TG O-18:0_18:1_22:4

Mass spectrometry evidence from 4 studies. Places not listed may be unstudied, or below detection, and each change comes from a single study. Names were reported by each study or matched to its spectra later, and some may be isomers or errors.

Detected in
  bone (Homo sapiens): 1 study
  MIA PaCa-2 cells (Homo sapiens): 1 study
  testis (Mus musculus): 1 study
  mPDAC1 cells (Mus musculus): 1 study
  pancreatic tumor cancer cells (Mus musculus): 1 study
  pancreatic cancer cells (Mus musculus): 1 study

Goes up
  KrasG12D; Trp53-null mouse pancreatic ductal adenocarcinoma cells (mPDAC1) cultured in TIFM supplemented with 1.149 mM arginine vs KrasG12D; Trp53-null mouse pancreatic ductal adenocarcinoma cells (mPDAC1) cultured in TIFM; arginine supplementation (1.149 mM) vs none, in TIFM with lipid-replete serum: 4.5x (n=3)